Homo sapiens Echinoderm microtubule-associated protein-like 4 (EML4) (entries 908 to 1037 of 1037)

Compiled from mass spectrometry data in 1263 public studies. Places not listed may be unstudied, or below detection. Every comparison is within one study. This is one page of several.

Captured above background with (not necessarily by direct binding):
- APEX2-SEC12 vs APEX2 alone, in TECPR2 mutant cells — human 293T cells expressing APEX2 alone or APEX2-tagged ER exit site components — 3.5× (n=4)
- APEX2-SEC16A vs APEX2 alone, in TECPR2 mutant cells — human 293T cells expressing APEX2 alone or APEX2-tagged ER exit site components — 4× (n=4)
- APEX2-SEC23A vs APEX2 alone, in TECPR2 mutant cells — human 293T cells expressing APEX2 alone or APEX2-tagged ER exit site components — 2.3× (n=4); this study has 3 more such comparisons
- His-VHHp62 pull-down vs beads without VHHp62 — anti-His magnetic bead pull-downs from lysates of human Huh7 cells — 4.3× (n=3)
- IFNAR2-TurboID vs Lyn11-GFP-TurboID, both with IFN-α2 for 20 min — streptavidin pull-downs of biotinylated proteins from human MRC-5/hTERT lung fibroblasts expressing TurboID fusions — quantified only in IFNAR2 20 min (n=3)
- TMEM9B-AS1 RNA pull-down vs negative control RNA pull-down — RNA pull-downs from differentiated primary human skeletal muscle myotubes — quantified only in TMEM9B-AS1 RNA (n=3)
- BirA-KINDLIN3 vs wild type, both with biotin — streptavidin pull-downs from human NB4 promyelocytic leukemia cells differentiated with ATRA for 7 days — quantified only in BirA-KINDLIN3 + biotin (n=3)
- HA-NPHP4 S862N pull-down vs HA-GFP alone — anti-HA pull-downs from human SK-N-BE2 neuroblastoma cells expressing HA-tagged proteins — quantified only in NPHP4 S862N (n=4)

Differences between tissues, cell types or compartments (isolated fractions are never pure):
- embryonal carcinoma cells vs foreskin fibroblasts — Homo sapiens — quantified only in EC cells (n=3)
- primary adipocytes vs stromal vascular fraction — Homo sapiens — 2.1× lower (n=7)
- immune-enriched vs tumor-enriched cellular neighborhood — archival FFPE triple-negative breast cancer tissue, laser-microdissected cellular neighborhoods — 2.4× higher (n=4)
- MAIT cells vs non-MAIT CD3+ T cells — FACS-sorted T cell populations from peripheral blood of healthy adult volunteers — 1.8× higher (n=3)
- MAIT cells vs non-MAIT CD8+ T cells — FACS-sorted T cell populations from peripheral blood of healthy adult volunteers — 1.7× higher (n=3)
- nucleus vs cytosol, resting cells — Homo sapiens CD4+ T cells — 4.2× lower (n=3)
- membrane/organelle fraction vs cytosol, resting cells — Homo sapiens CD4+ T cells — 2.4× lower (n=3)
- cortical plate vs ventricular zone — microdissected layers of human developing neocortex — 2× higher (n=4, technical repeats)
- nucleus vs cytoplasm in mock-infected cells — Homo sapiens cultured cells — 3.4× lower (n=4)
- supermeres vs extracellular vesicle pellet, 3D culture — conditioned medium of human DiFi colorectal cancer cells — 5.7× lower (n=3)
- embryonic stem cells vs foreskin fibroblasts — Homo sapiens — quantified only in hESCs (n=3)
- FOXJ1-positive vs FOXJ1-negative epithelium — laser-microdissected epithelial cells from human fallopian tube lesions and high-grade serous carcinoma — 1.7× lower (n=25)
- nuclear fraction vs cytoplasmic fraction — Homo sapiens HEK293F cells — 9× lower (n=4)
- microsomes vs cell lysate — human HEK293T cells expressing cleavable epitope-tagged REEP5 — 1.5× lower (n=3)
- microsomes vs cell lysate — human HEK293T cells expressing cleavable epitope-tagged SEC61b — 1.4× lower (n=3)
- hepatic stellate cells vs hepatocytes — Homo sapiens — 3.8× lower (n=3)
- HepG2 cells vs PH5CH hepatocytes — Homo sapiens — 12× higher (n=3)
- HLE cells vs PH5CH hepatocytes — Homo sapiens — 3.3× higher (n=3)
- HT-29 cells vs iPSCs — Homo sapiens — 1.7× higher (n=3)
- HUVECs vs iPSCs — Homo sapiens — 4.7× lower (n=3)
- neurites vs somata, wild-type ZNF804A — Homo sapiens iPSC-derived cortical neurons — 2.1× higher (n=5)
- KURAMOCHI vs OVSAHO cells — Homo sapiens — 2.8× higher (n=6)
- KURAMOCHI vs NIHOVCAR3 cells — Homo sapiens — 1.7× higher (n=6)
- liver sinusoidal endothelial cells vs hepatocytes — Homo sapiens — 4.8× lower (n=3)
- MoVes vs small EVs — extracellular vesicles from human MDA-MB-231 breast cancer cells — 2.6× lower (n=3)
- monocytes vs CD8+ T cells — Homo sapiens — 4.2× lower (n=4)
- nucleus vs whole cell input — human neural stem cells — 1.7× lower (n=4)
- nucleus vs cytosol — human neural stem cells — 1.9× lower (n=4)
- hSYN1::dTomato+ neurons vs SOX2::EGFP+ progenitors at day 40 — Homo sapiens — 1.3× lower (n=3)
- islets vs exocrine tissue, non-pregnant — Homo sapiens — 2.9× lower (n=6)
- stroma vs tumor epithelium — Homo sapiens — 1.9× lower (n=15)
- fibroblast-like synoviocytes vs mesenchymal stromal cells — Homo sapiens — 2.5× lower (n=5)
- extracellular vesicles vs whole cell lysate — Homo sapiens trophectoderm stem cells — 5.4× lower (n=6)

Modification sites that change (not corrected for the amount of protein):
- K112 acetylation (Q9HC35): KANSL2 knockout vs wild type — human JJN3 multiple myeloma cells — 1.5× lower (n=4)
- K170 acetylation (Q9HC35): KANSL2 knockout vs wild type — human JJN3 multiple myeloma cells — 1.4× lower (n=4)
- S132 phosphorylation (Q9HC35): cisplatin for 24 h vs untreated, V5-CT45 cells — human OVCAR5 ovarian cancer cells — quantified only in CT45 untreated (n=4)
- S132 phosphorylation (Q9HC35): vvDD-IL2 vaccinia virus infection vs mock — human PANC-1 pancreatic carcinoma cells — 1.5× lower (n=4)
- S134 phosphorylation (Q9HC35): cisplatin for 24 h vs untreated, V5 control cells — human OVCAR5 ovarian cancer cells — 2.2× higher (n=4)
- S138 phosphorylation (Q9HC35): 30 min anti-IgM stimulation vs unstimulated, both with DMSO solvent — human BL-2 Burkitt lymphoma cells — 2× lower (n=2)
- S138 phosphorylation (Q9HC35): MRTX1257 (24 h) vs DMSO — human MIA PaCa-2 pancreatic cancer cells — 1.9× lower (n=4)
- S138 phosphorylation (Q9HC35): kinase-dead DYRK1A(K188R)-SFB vs wild-type DYRK1A-SFB overexpression — human RPE-1 retinal pigment epithelial cells — 1.4× higher (n=4)
- S138 phosphorylation (Q9HC35): 8 days vs 0 min of differentiation — human pluripotent stem cells differentiating into cerebral organoids — 1.7× lower (n=4)
- S138 phosphorylation (Q9HC35): LB-100 (4 µM, 12 h) vs untreated — human SW-480 colorectal adenocarcinoma cells — 3.6× higher (n=4)
- S138 phosphorylation (Q9HC35): 10 µM ALGERNON (72 h) vs untreated — human U251 glioblastoma cells — 1.8× higher (n=4)
- S144 phosphorylation (Q9HC35): CT45 siRNA vs control siRNA, untreated — human 59M ovarian cancer cells — 2× higher (n=4)
- S144 phosphorylation (Q9HC35): CT45 siRNA vs control siRNA, carboplatin — human 59M ovarian cancer cells — 2.6× higher (n=4)
- S144 phosphorylation (Q9HC35): SARS-CoV-2 infection (24 h) vs mock — human A549-ACE2 cells — 2.6× lower (n=3)
- S144 phosphorylation (Q9HC35): MRTX1257 (24 h) vs DMSO — human NCI-H358 lung cancer cells — 1.4× higher (n=4)
- S144 phosphorylation (Q9HC35): monkeypox virus infection (24 h) vs mock — human foreskin fibroblast HFF-1 cells — 2.9× lower (n=5)
- S144 phosphorylation (Q9HC35): tamoxifen-resistant (TAMR) vs parental, both serum-starved and unstimulated — human MCF7 breast cancer cells — 6.9× lower (n=3)
- S144 phosphorylation (Q9HC35): cisplatin for 24 h vs untreated, V5 control cells — human OVCAR5 ovarian cancer cells — 5.1× higher (n=4)
- S144 phosphorylation (Q9HC35): cisplatin for 24 h vs untreated, V5-CT45 cells — human OVCAR5 ovarian cancer cells — 3.9× higher (n=4)
- S144 phosphorylation (Q9HC35): DYRK1B-SFB overexpression (doxycycline, 36 h) vs DYRK1B control line — human RPE1 epithelial cells — 2.3× higher (n=2)
- S144 phosphorylation (Q9HC35): DYRK1A(WT)-SFB overexpression vs parental — human RPE-1 retinal pigment epithelial cells — 2× higher (n=4)
- S144 phosphorylation (Q9HC35): kinase-dead DYRK1A(K188R)-SFB vs wild-type DYRK1A-SFB overexpression — human RPE-1 retinal pigment epithelial cells — 2.1× lower (n=4)
- S144 phosphorylation (Q9HC35): 2 µM rosiglitazone vs solvent control — differentiated human SGBS adipocytes at day 12 — 2.5× lower (n=4)
- S146 phosphorylation (Q9HC35): CT45 siRNA vs control siRNA, carboplatin — human 59M ovarian cancer cells — 1.8× higher (n=4)
- S146 phosphorylation (Q9HC35): 30 min anti-IgM stimulation vs unstimulated, both with DMSO solvent — human BL-2 Burkitt lymphoma cells — 1.3× lower (n=2)
- S146 phosphorylation (Q9HC35): Salmonella infection (30 min) vs uninfected — human HCT116 cells — 1.6× lower (n=3)
- S146 phosphorylation (Q9HC35): monkeypox virus infection (24 h) vs mock — human foreskin fibroblast HFF-1 cells — 2.7× lower (n=5)
- S146 phosphorylation (Q9HC35): cisplatin for 24 h vs untreated, V5 control cells — human OVCAR5 ovarian cancer cells — 2.5× higher (n=4)
- S146 phosphorylation (Q9HC35): cisplatin for 24 h vs untreated, V5-CT45 cells — human OVCAR5 ovarian cancer cells — 2.1× higher (n=4)
- S146 phosphorylation (Q9HC35): DYRK1B-SFB overexpression (doxycycline, 36 h) vs DYRK1B control line — human RPE1 epithelial cells — 2.2× higher (n=2)
- S146 phosphorylation (Q9HC35): DYRK1A(WT)-SFB overexpression vs parental — human RPE-1 retinal pigment epithelial cells — 1.7× higher (n=4)
- S146 phosphorylation (Q9HC35): kinase-dead DYRK1A(K188R)-SFB vs wild-type DYRK1A-SFB overexpression — human RPE-1 retinal pigment epithelial cells — 1.9× lower (n=4)
- S146 phosphorylation (Q9HC35): 2 µM rosiglitazone vs solvent control — differentiated human SGBS adipocytes at day 12 — 1.7× lower (n=4)
- S146 phosphorylation (Q9HC35): differentiated adipocytes (solvent) vs preadipocytes — differentiated human SGBS adipocytes at day 12 vs human SGBS preadipocytes — 1.8× lower (n=4)
- S151 phosphorylation (Q9HC35): vvDD-IL2 vaccinia virus infection vs mock — human PANC-1 pancreatic carcinoma cells — 1.7× higher (n=4)
- S151 phosphorylation (Q9HC35): DYRK1A(WT)-SFB overexpression vs parental — human RPE-1 retinal pigment epithelial cells — 1.5× lower (n=4)
- S16 phosphorylation (Q9HC35): 10% serum (10 min) vs untreated — human cardiac myocytes (HCM) in culture — 5.3× lower (n=4)
- S16 phosphorylation (Q9HC35): doxycycline-induced KRAS G12D vs vehicle — human iPSC-derived alveolar epithelial type 2 cells carrying doxycycline-inducible KRAS G12D — 1.4× lower (n=4)
- S16 phosphorylation (Q9HC35): overnight delay vs direct processing, both snap-frozen — mononuclear cells from acute myeloid leukemia patient blood, snap-frozen — 6.9× higher (n=2)
- S176 phosphorylation (Q9HC35): MRTX1257 (72 h) vs DMSO — human NCI-H358 lung cancer cells — 1.7× lower (n=4)
- S176 phosphorylation (Q9HC35): ARS-1620 (24 h) vs DMSO — human MIA PaCa-2 pancreatic cancer cells grown in 3D ultra-low adherence culture — 7.5× lower (n=3)
- S176 phosphorylation (Q9HC35): MRTX1257 (24 h) vs DMSO — human MIA PaCa-2 pancreatic cancer cells — 1.3× lower (n=4)
- S176 phosphorylation (Q9HC35): vvDD-IL2 vaccinia virus infection vs mock — human PANC-1 pancreatic carcinoma cells — 1.8× lower (n=4)
- S176 phosphorylation (Q9HC35): DYRK1B-SFB overexpression (doxycycline, 36 h) vs DYRK1B control line — human RPE1 epithelial cells — 1.5× lower (n=2)
- S176 phosphorylation (Q9HC35): MRTX1257 (24 h) vs DMSO — human SW837 colorectal cancer cells — 1.4× lower (n=4)
- S176 phosphorylation (Q9HC35): MRTX1257 (72 h) vs DMSO — human SW837 colorectal cancer cells — 2.8× lower (n=4)
- S184 phosphorylation (Q9HC35): vvDD-IL2 vaccinia virus infection vs mock — human PANC-1 pancreatic carcinoma cells — 2.9× higher (n=4)
- S200 phosphorylation (Q9HC35): z-VAD-FMK added to carfilzomib vs carfilzomib alone — human MM.1S multiple myeloma cells — 2.8× higher (n=3)
- S200 phosphorylation (Q9HC35): vvDD-IL2 vaccinia virus infection vs mock — human PANC-1 pancreatic carcinoma cells — 1.6× lower (n=4)
- S200 and/or T201 phosphorylation (Q9HC35): 14H SGK inhibitor vs DMSO, both with IGF1 — human HEK293 cells — 3.4× lower (n=3)
- S200 and/or T201 phosphorylation (Q9HC35): cisplatin for 24 h vs untreated, V5-CT45 cells — human OVCAR5 ovarian cancer cells — 1.9× lower (n=4)
- S891 phosphorylation (Q9HC35): 2 µM rosiglitazone vs solvent control — differentiated human SGBS adipocytes at day 12 — 2.8× lower (n=4)
- S94 phosphorylation (Q9HC35): CT45 siRNA vs control siRNA, untreated — human 59M ovarian cancer cells — 3.3× lower (n=4)
- S94 phosphorylation (Q9HC35): 10% serum (10 min) vs untreated — human cardiac myocytes (HCM) in culture — 3.2× higher (n=4)
- S94 phosphorylation (Q9HC35): 10% serum (10 min) vs untreated — human HaCaT cells — 7.4× higher (n=4)
- S94 phosphorylation (Q9HC35): 10% serum (10 min) vs untreated — human ML-1 cells — 3.6× higher (n=4)
- S94 phosphorylation (Q9HC35): cisplatin for 24 h vs untreated, V5 control cells — human OVCAR5 ovarian cancer cells — 2.6× higher (n=4)
- S94 phosphorylation (Q9HC35): SCF (30 min) vs untreated — human skin-derived mast cells cultured from skin — quantified only in SCF 30 min (n=3)
- S94 phosphorylation (Q9HC35): SCF (30 min) vs untreated — human skin-derived mast cells cultured from foreskin tissue — quantified only in SCF 30 min (n=3)
- S978 phosphorylation (Q9HC35): SARS-CoV-2 infection (24 h) vs mock — human A549-ACE2 cells — 2.4× higher (n=3)
- S978 phosphorylation (Q9HC35): monkeypox virus infection (24 h) vs mock — human foreskin fibroblast HFF-1 cells — quantified only in MPXV 24 h (n=5)
- S980 phosphorylation (Q9HC35): 10% serum (10 min) vs untreated — human MIA PaCa-2 cells — 40× lower (n=4)
- T160 phosphorylation (Q9HC35): 30 min anti-IgM stimulation vs unstimulated, both with DMSO solvent — human BL-2 Burkitt lymphoma cells — 1.6× lower (n=2)
- T160 phosphorylation (Q9HC35): MRTX1257 (24 h) vs DMSO — human MIA PaCa-2 pancreatic cancer cells — 1.5× lower (n=4)
- T160 phosphorylation (Q9HC35): ETC-159 (56 h) vs vehicle — orthotopic xenograft tumours of human HPAF-II pancreatic cancer cells in NSG mice — 3× lower (n=5)
- T167 phosphorylation (Q9HC35): vvDD-IL2 vaccinia virus infection vs mock — human PANC-1 pancreatic carcinoma cells — 1.8× lower (n=4)
- T490 phosphorylation (Q9HC35): 8 days vs 0 min of differentiation — human pluripotent stem cells differentiating into cerebral organoids — 1.7× lower (n=4)
- T897 phosphorylation (Q9HC35): CT45 siRNA vs control siRNA, untreated — human 59M ovarian cancer cells — 3.4× higher (n=4)
- T897 phosphorylation (Q9HC35): CT45 siRNA vs control siRNA, carboplatin — human 59M ovarian cancer cells — 3.6× higher (n=4)
- T897 phosphorylation (Q9HC35): cisplatin for 24 h vs untreated, V5 control cells — human OVCAR5 ovarian cancer cells — 2.9× higher (n=4)
- T897 phosphorylation (Q9HC35): cisplatin for 24 h vs untreated, V5-CT45 cells — human OVCAR5 ovarian cancer cells — 4.3× higher (n=4)
- T897 phosphorylation (Q9HC35): 2 µM rosiglitazone vs solvent control — differentiated human SGBS adipocytes at day 12 — 4.3× lower (n=4)
- T897 phosphorylation (Q9HC35): differentiated adipocytes (solvent) vs preadipocytes — differentiated human SGBS adipocytes at day 12 vs human SGBS preadipocytes — 3.6× higher (n=4)
- T897 phosphorylation (Q9HC35): 10 µM L41 (72 h) vs untreated — human U251 glioblastoma cells — 3.2× lower (n=4)
- T897 phosphorylation (Q9HC35): 10 µM ALGERNON (72 h) vs untreated — human U251 glioblastoma cells — 2.3× lower (n=4)
- T899 phosphorylation (Q9HC35): CT45 siRNA vs control siRNA, untreated — human 59M ovarian cancer cells — 3.4× higher (n=4)
- T899 phosphorylation (Q9HC35): CT45 siRNA vs control siRNA, carboplatin — human 59M ovarian cancer cells — 3.6× higher (n=4)
- T899 phosphorylation (Q9HC35): cisplatin for 24 h vs untreated, V5 control cells — human OVCAR5 ovarian cancer cells — 2.7× higher (n=4)
- T899 phosphorylation (Q9HC35): cisplatin for 24 h vs untreated, V5-CT45 cells — human OVCAR5 ovarian cancer cells — 3.8× higher (n=4)
- T899 phosphorylation (Q9HC35): DYRK1A(WT)-SFB overexpression vs parental — human RPE-1 retinal pigment epithelial cells — 2.1× higher (n=4)
- T899 phosphorylation (Q9HC35): kinase-dead DYRK1A(K188R)-SFB vs wild-type DYRK1A-SFB overexpression — human RPE-1 retinal pigment epithelial cells — 2.4× lower (n=4)
- T899 phosphorylation (Q9HC35): 2 µM rosiglitazone vs solvent control — differentiated human SGBS adipocytes at day 12 — 3.4× lower (n=4)
- T899 phosphorylation (Q9HC35): differentiated adipocytes (solvent) vs preadipocytes — differentiated human SGBS adipocytes at day 12 vs human SGBS preadipocytes — 4.5× higher (n=4)
- T899 phosphorylation (Q9HC35): 10 µM L41 (72 h) vs untreated — human U251 glioblastoma cells — 3.8× lower (n=4)
- T899 phosphorylation (Q9HC35): 10 µM ALGERNON (72 h) vs untreated — human U251 glioblastoma cells — 2.3× lower (n=4)
- Y226 phosphorylation (Q9HC35): 30 min anti-IgM stimulation vs unstimulated, both with DMSO solvent — human BL-2 Burkitt lymphoma cells — 1.4× higher (n=2)
- Y226 phosphorylation (Q9HC35): imatinib-resistant ImR vs parental K562, both drug-free — human K562 chronic myeloid leukemia cells and their imatinib-resistant derivative ImR — 3.2× lower (n=4)
- Y226 phosphorylation (Q9HC35): pancreatic tumor vs non-tumor tissue — human pancreatic tissue — 2.1× lower (n=15)
- Y226 phosphotyrosine (Q9HC35): ETC-159 (56 h) vs vehicle — orthotopic xenograft tumours of human HPAF-II pancreatic cancer cells in NSG mice — 1.8× higher (n=5)